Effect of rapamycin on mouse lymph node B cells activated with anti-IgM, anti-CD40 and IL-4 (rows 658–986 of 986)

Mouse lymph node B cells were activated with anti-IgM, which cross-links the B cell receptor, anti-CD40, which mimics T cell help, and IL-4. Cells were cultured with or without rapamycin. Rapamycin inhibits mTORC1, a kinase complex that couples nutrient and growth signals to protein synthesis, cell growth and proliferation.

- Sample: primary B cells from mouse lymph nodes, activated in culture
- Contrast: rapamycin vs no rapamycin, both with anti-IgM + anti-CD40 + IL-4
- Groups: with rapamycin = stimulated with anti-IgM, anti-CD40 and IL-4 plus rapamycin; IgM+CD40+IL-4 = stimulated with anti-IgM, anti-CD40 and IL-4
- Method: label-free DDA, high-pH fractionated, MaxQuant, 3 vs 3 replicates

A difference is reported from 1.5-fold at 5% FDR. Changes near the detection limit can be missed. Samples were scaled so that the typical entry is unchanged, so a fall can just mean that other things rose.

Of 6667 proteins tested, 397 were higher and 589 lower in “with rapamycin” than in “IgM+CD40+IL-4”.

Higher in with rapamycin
- Gatd3: 1.7-fold, 3/3 agree
- Anxa6: 1.7-fold, 3/3 agree
- Mical1: 1.7-fold, 3/3 agree
- Pyhin1/Ifi214: 1.7-fold, 3/3 agree
- Rheb: 1.7-fold, 3/3 agree
- Selenoh: 1.7-fold, 3/3 agree
- Casp6: 1.6-fold, 3/3 agree
- Ppa2: 1.6-fold, 3/3 agree
- Cog3: 1.6-fold, 3/3 agree
- Rab6a: 1.6-fold, 3/3 agree
- Gimap7: 1.6-fold, 3/3 agree
- Fgd2: 1.6-fold, 3/3 agree
- Gpd1l: 1.6-fold, 3/3 agree
- Crip1: 1.6-fold, 3/3 agree
- Rab1a: 1.6-fold, 3/3 agree
- Gstm1: 1.6-fold, 3/3 agree
- Hsd17b8: 1.6-fold, 3/3 agree
- Lsm14a: 1.6-fold, 3/3 agree
- Stap1: 1.6-fold, 3/3 agree
- Tut7: 1.6-fold, 3/3 agree
- Tnfaip8l2: 1.6-fold, 3/3 agree
- Fcrl1: 1.6-fold, 3/3 agree
- Dpp9: 1.6-fold, 3/3 agree
- Babam2: 1.6-fold, 3/3 agree
- Dicer1: 1.6-fold, 3/3 agree
- Arhgap1: 1.6-fold, 3/3 agree
- Nudt3: 1.6-fold, 3/3 agree
- Znf512: 1.6-fold, 3/3 agree
- Meaf6: 1.6-fold, 3/3 agree
- Bin1: 1.6-fold, 3/3 agree
- Macroh2a1: 1.6-fold, 3/3 agree
- Vim: 1.6-fold, 3/3 agree
- Rab35: 1.6-fold, 3/3 agree
- Lcp1: 1.6-fold, 3/3 agree
- Atp2a3: 1.6-fold, 3/3 agree
- Lasp1: 1.6-fold, 3/3 agree
- Slc28a2: 1.6-fold, 3/3 agree
- Hmga1: 1.6-fold, 3/3 agree
- Rps27a: 1.6-fold, 3/3 agree
- Rab2a: 1.6-fold, 3/3 agree
- Thyn1: 1.6-fold, 3/3 agree
- Tnfaip3: 1.6-fold, 3/3 agree
- Man2c1: 1.6-fold, 3/3 agree
- Kras: 1.6-fold, 3/3 agree
- Syk: 1.6-fold, 3/3 agree
- Rcsd1: 1.6-fold, 3/3 agree
- Wdr91: 1.6-fold, 3/3 agree
- Ubxn1: 1.6-fold, 3/3 agree
- Serpinb1a: 1.6-fold, 3/3 agree
- Glo1: 1.6-fold, 3/3 agree
- Rac1/Rac3: 1.6-fold, 3/3 agree
- Msn: 1.6-fold, 3/3 agree
- Rhof: 1.6-fold, 3/3 agree
- Vav2: 1.6-fold, 3/3 agree
- Hmgn5: 1.6-fold, 3/3 agree
- Bcl2l1: 1.6-fold, 3/3 agree
- Man1a1: 1.6-fold, 3/3 agree
- Prdx5: 1.6-fold, 3/3 agree
- Herc4: 1.6-fold, 3/3 agree
- Parp1: 1.6-fold, 3/3 agree
- Terf2: 1.6-fold, 3/3 agree
- Pcif1: 1.6-fold, 3/3 agree
- Kat7: 1.6-fold, 3/3 agree
- Pafah1b3: 1.6-fold, 3/3 agree
- Snap23: 1.6-fold, 3/3 agree
- Ppia: 1.6-fold, 3/3 agree
- Marcksl1: 1.6-fold, 3/3 agree
- Rel: 1.6-fold, 3/3 agree
- Gnpda1: 1.6-fold, 3/3 agree
- Ankrd44: 1.6-fold, 3/3 agree
- Gimap4: 1.6-fold, 3/3 agree
- Acss1: 1.6-fold, 3/3 agree
- Clic1: 1.6-fold, 3/3 agree
- Gnai2: 1.6-fold, 3/3 agree
- Pfn1: 1.6-fold, 3/3 agree
- Lmnb1: 1.6-fold, 3/3 agree
- H2az2/H2az1: 1.6-fold, 3/3 agree
- Iah1: 1.6-fold, 3/3 agree
- Cr1l: 1.6-fold, 3/3 agree
- Atxn3: 1.6-fold, 3/3 agree
- Nt5c: 1.6-fold, 3/3 agree
- Nudt16: 1.6-fold, 3/3 agree
- Pcmt1: 1.6-fold, 3/3 agree
- Wipi2: 1.6-fold, 3/3 agree
- Ckap4: 1.5-fold, 3/3 agree
- Bacc1: 1.5-fold, 3/3 agree
- N4bp2: 1.5-fold, 3/3 agree
- Cyrib: 1.5-fold, 3/3 agree
- Phlpp1: 1.5-fold, 3/3 agree
- Ctps2: 1.5-fold, 3/3 agree
- Fcrla: 1.5-fold, 3/3 agree
- Add1: 1.5-fold, 3/3 agree
- Cmas: 1.5-fold, 3/3 agree
- Cd74: 1.5-fold, 3/3 agree
- Blk: 1.5-fold, 3/3 agree
- Nub1: 1.5-fold, 3/3 agree
- Bin2: 1.5-fold, 3/3 agree
- Adnp: 1.5-fold, 3/3 agree
- Smarcc2: 1.5-fold, 3/3 agree
- Ablim1: 1.5-fold, 3/3 agree
- Actr5: 1.5-fold, 3/3 agree
- Mef2c: 1.5-fold, 3/3 agree
- Acaa2: 1.5-fold, 3/3 agree
- Becn1: 1.5-fold, 3/3 agree
- Pip4k2b: 1.5-fold, 3/3 agree
- Napg: 1.5-fold, 3/3 agree
- Cdc42: 1.5-fold, 3/3 agree
- Golga5: 1.5-fold, 3/3 agree
- Frg1: 1.5-fold, 3/3 agree
- Lancl1: 1.5-fold, 3/3 agree
- Lta4h: 1.5-fold, 3/3 agree
- Capns1: 1.5-fold, 3/3 agree
- Ptbp3: 1.5-fold, 3/3 agree
- Kat6a: 1.5-fold, 3/3 agree
- Arhgef1: 1.5-fold, 3/3 agree
- Wdr1: 1.5-fold, 3/3 agree
- Tpm4: 1.5-fold, 3/3 agree
- Nfkbib: 1.5-fold, 3/3 agree

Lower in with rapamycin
- Ero1a: 1.9-fold, 3/3 agree
- Mrpl49: 1.9-fold, 3/3 agree
- Pno1: 1.9-fold, 3/3 agree
- Ttc4: 1.9-fold, 3/3 agree
- Irf2bp1: 1.9-fold, 3/3 agree
- Spty2d1: 1.9-fold, 3/3 agree
- Nadk: 1.9-fold, 3/3 agree
- Acot7: 1.9-fold, 3/3 agree
- Taf1c: 1.9-fold, 3/3 agree
- Birc6: 1.9-fold, 3/3 agree
- Ovca2: 1.8-fold, 3/3 agree
- Tfrc: 1.8-fold, 3/3 agree
- Riok2: 1.8-fold, 3/3 agree
- Dnaaf5: 1.8-fold, 3/3 agree
- Gemin4: 1.8-fold, 3/3 agree
- Rrp8: 1.8-fold, 3/3 agree
- Ipo5: 1.8-fold, 3/3 agree
- Faap100: 1.8-fold, 3/3 agree
- Cdan1: 1.8-fold, 3/3 agree
- Riox1: 1.8-fold, 3/3 agree
- Pop1: 1.8-fold, 3/3 agree
- Nmd3: 1.8-fold, 3/3 agree
- Cldnd1: 1.8-fold, 3/3 agree
- Ankrd17: 1.8-fold, 3/3 agree
- Man2b1: 1.8-fold, 3/3 agree
- Cers5: 1.8-fold, 3/3 agree
- Noa1: 1.8-fold, 3/3 agree
- Coil: 1.8-fold, 3/3 agree
- Gpn1: 1.8-fold, 3/3 agree
- Bcar3: 1.8-fold, 3/3 agree
- Fasn: 1.8-fold, 3/3 agree
- Mcm4: 1.8-fold, 3/3 agree
- LRWD1: 1.8-fold, 3/3 agree
- Vps13a: 1.8-fold, 3/3 agree
- Pcgf6: 1.8-fold, 3/3 agree
- Cluh: 1.8-fold, 3/3 agree
- Yars1: 1.8-fold, 3/3 agree
- Zbtb1: 1.8-fold, 3/3 agree
- Eef1g: 1.8-fold, 3/3 agree
- Surf2: 1.8-fold, 3/3 agree
- Acaca: 1.8-fold, 3/3 agree
- Pld3: 1.8-fold, 3/3 agree
- Nop53: 1.8-fold, 3/3 agree
- Srrm1: 1.8-fold, 3/3 agree
- Phgdh: 1.8-fold, 3/3 agree
- Ugdh: 1.8-fold, 3/3 agree
- Rif1: 1.8-fold, 3/3 agree
- Rrbp1: 1.8-fold, 3/3 agree
- Mrpl47: 1.7-fold, 3/3 agree
- Cpox: 1.7-fold, 3/3 agree
- Tcf25: 1.7-fold, 3/3 agree
- Mrps18a: 1.7-fold, 3/3 agree
- Slx9: 1.7-fold, 3/3 agree
- Kyat3: 1.7-fold, 3/3 agree
- P01843, Ig lambda-1 chain C region: 1.7-fold, 3/3 agree
- Iars1: 1.7-fold, 3/3 agree
- Mrm3: 1.7-fold, 3/3 agree
- Smarcad1: 1.7-fold, 3/3 agree
- Map2k4: 1.7-fold, 3/3 agree
- Eif3g: 1.7-fold, 3/3 agree
- Znf106: 1.7-fold, 3/3 agree
- Ttc1: 1.7-fold, 3/3 agree
- Eif3m: 1.7-fold, 3/3 agree
- Jmjd6: 1.7-fold, 3/3 agree
- Ftsj3: 1.7-fold, 3/3 agree
- Pdp2: 1.7-fold, 3/3 agree
- Rfc4: 1.7-fold, 3/3 agree
- Gfm1: 1.7-fold, 3/3 agree
- Keap1: 1.7-fold, 3/3 agree
- Ezh2: 1.7-fold, 3/3 agree
- Psmg4: 1.7-fold, 3/3 agree
- Impdh1: 1.7-fold, 3/3 agree
- Nars1: 1.7-fold, 3/3 agree
- Trex1: 1.7-fold, 3/3 agree
- Esf1: 1.7-fold, 3/3 agree
- Nup58: 1.7-fold, 3/3 agree
- Gcn1: 1.7-fold, 3/3 agree
- Ddx24: 1.7-fold, 3/3 agree
- Pias4: 1.7-fold, 3/3 agree
- Ampd2: 1.7-fold, 3/3 agree
- Mif4gd: 1.7-fold, 3/3 agree
- Rrp1b: 1.7-fold, 3/3 agree
- Fubp3: 1.7-fold, 3/3 agree
- Eif3h: 1.7-fold, 3/3 agree
- Glrx3: 1.7-fold, 3/3 agree
- Mrpl9: 1.7-fold, 3/3 agree
- Klhdc4: 1.7-fold, 3/3 agree
- Mcm7: 1.7-fold, 3/3 agree
- Tarbp1: 1.7-fold, 3/3 agree
- Pnpt1: 1.7-fold, 3/3 agree
- Hmgcs1: 1.7-fold, 3/3 agree
- Pdcl: 1.7-fold, 3/3 agree
- Ccdc22: 1.7-fold, 3/3 agree
- Nop2: 1.7-fold, 3/3 agree
- Eloc: 1.7-fold, 3/3 agree
- Itgb1: 1.7-fold, 3/3 agree
- Dut: 1.7-fold, 3/3 agree
- Lss: 1.7-fold, 3/3 agree
- Pisd: 1.7-fold, 3/3 agree
- Os9: 1.7-fold, 3/3 agree
- Pabpc4: 1.7-fold, 3/3 agree
- Lrrc59: 1.7-fold, 3/3 agree
- Eef1akmt4-Ece2/Ece2: 1.7-fold, 3/3 agree
- Srm: 1.7-fold, 3/3 agree
- Cul2: 1.7-fold, 3/3 agree
- Pitpnb: 1.7-fold, 3/3 agree
- Lig1: 1.7-fold, 3/3 agree
- Rps10: 1.7-fold, 3/3 agree
- Kpna3: 1.7-fold, 3/3 agree
- Mrps25: 1.7-fold, 3/3 agree
- Uchl5: 1.7-fold, 3/3 agree
- Chd1: 1.7-fold, 3/3 agree
- Ctnna1: 1.6-fold, 3/3 agree
- Ubl4a: 1.6-fold, 3/3 agree
- Nup155: 1.6-fold, 3/3 agree
- Nop14: 1.6-fold, 3/3 agree
- Slc4a7: 1.6-fold, 3/3 agree
- Nol9: 1.6-fold, 3/3 agree
- Noc4l: 1.6-fold, 3/3 agree
- Jpt1: 1.6-fold, 3/3 agree
- Aimp2: 1.6-fold, 3/3 agree
- Tango2: 1.6-fold, 3/3 agree
- Rexo4: 1.6-fold, 3/3 agree
- Slc7a5: 1.6-fold, 3/3 agree
- Cdk7: 1.6-fold, 3/3 agree
- Sec24a: 1.6-fold, 3/3 agree
- Rplp0: 1.6-fold, 3/3 agree
- Wrnip1: 1.6-fold, 3/3 agree
- Eif4g2: 1.6-fold, 3/3 agree
- Rrs1: 1.6-fold, 3/3 agree
- Tmem209: 1.6-fold, 3/3 agree
- Scrib: 1.6-fold, 3/3 agree
- Cdk2: 1.6-fold, 3/3 agree
- Morf4l2: 1.6-fold, 3/3 agree
- Tbce: 1.6-fold, 3/3 agree
- Polr1g: 1.6-fold, 3/3 agree
- Rsl1d1: 1.6-fold, 3/3 agree
- Ppid: 1.6-fold, 3/3 agree
- Mrpl44: 1.6-fold, 3/3 agree
- Ptpn18: 1.6-fold, 3/3 agree
- Usp36: 1.6-fold, 3/3 agree
- Nup35: 1.6-fold, 3/3 agree
- Eif4a1: 1.6-fold, 3/3 agree
- Nsa2: 1.6-fold, 3/3 agree
- Nsun5: 1.6-fold, 3/3 agree
- Ddx49: 1.6-fold, 3/3 agree
- Rdh11: 1.6-fold, 3/3 agree
- Romo1: 1.6-fold, 3/3 agree
- Polr1b: 1.6-fold, 3/3 agree
- Ltv1: 1.6-fold, 3/3 agree
- Pdcd2: 1.6-fold, 3/3 agree
- Acat2: 1.6-fold, 3/3 agree
- Cops8: 1.6-fold, 3/3 agree
- Abracl: 1.6-fold, 3/3 agree
- Xpo5: 1.6-fold, 3/3 agree
- Gtf2e2: 1.6-fold, 3/3 agree
- Tmem214: 1.6-fold, 3/3 agree
- Znhit6: 1.6-fold, 3/3 agree
- Rps7: 1.6-fold, 3/3 agree
- Rrp1: 1.6-fold, 3/3 agree
- Ngdn: 1.6-fold, 3/3 agree
- Rnf25: 1.6-fold, 3/3 agree
- Ddx56: 1.6-fold, 3/3 agree
- Tent4b: 1.6-fold, 3/3 agree
- Nbas: 1.6-fold, 3/3 agree
- Nap1l1: 1.6-fold, 3/3 agree
- Eed: 1.6-fold, 3/3 agree
- Nemf: 1.6-fold, 3/3 agree
- Ppa1: 1.6-fold, 3/3 agree
- Alkbh7: 1.6-fold, 3/3 agree
- Abcf2: 1.6-fold, 3/3 agree
- Ecd: 1.5-fold, 3/3 agree
- Gmps: 1.5-fold, 3/3 agree
- Zw10: 1.5-fold, 3/3 agree
- Mrpl15: 1.5-fold, 3/3 agree
- Mcmbp: 1.5-fold, 3/3 agree
- Armc6: 1.5-fold, 3/3 agree
- Far1: 1.5-fold, 3/3 agree
- Mrps16: 1.5-fold, 3/3 agree
- Rpl7: 1.5-fold, 3/3 agree
- Pum3: 1.5-fold, 3/3 agree
- Sqle: 1.5-fold, 3/3 agree
- Dnaja1: 1.5-fold, 3/3 agree
- Mcm5: 1.5-fold, 3/3 agree
- Afg3l1: 1.5-fold, 3/3 agree
- Mrpl45: 1.5-fold, 3/3 agree
- Jpt2: 1.5-fold, 3/3 agree
- Nol11: 1.5-fold, 3/3 agree
- Eef1b: 1.5-fold, 3/3 agree
- Utp4: 1.5-fold, 3/3 agree
- Lap3: 1.5-fold, 3/3 agree
- Nob1: 1.5-fold, 3/3 agree
- Wdr3: 1.5-fold, 3/3 agree
- Usp15: 1.5-fold, 3/3 agree
- Dph2: 1.5-fold, 3/3 agree
- Aars1: 1.5-fold, 3/3 agree
- Kars1: 1.5-fold, 3/3 agree
- Gnl2: 1.5-fold, 3/3 agree
- Utp14a: 1.5-fold, 3/3 agree
- Kpna4: 1.5-fold, 3/3 agree
- Xpo4: 1.5-fold, 3/3 agree
- Rbm28: 1.5-fold, 3/3 agree
- Ddx20: 1.5-fold, 3/3 agree
- Gtf2e1: 1.5-fold, 3/3 agree
- Tgs1: 1.5-fold, 3/3 agree
- Efl1: 1.5-fold, 3/3 agree
- Dgcr8: 1.5-fold, 3/3 agree
- Ncln: 1.5-fold, 3/3 agree
- Nampt: 1.5-fold, 3/3 agree
- Topbp1: 1.5-fold, 3/3 agree
- Msto1: 1.5-fold, 3/3 agree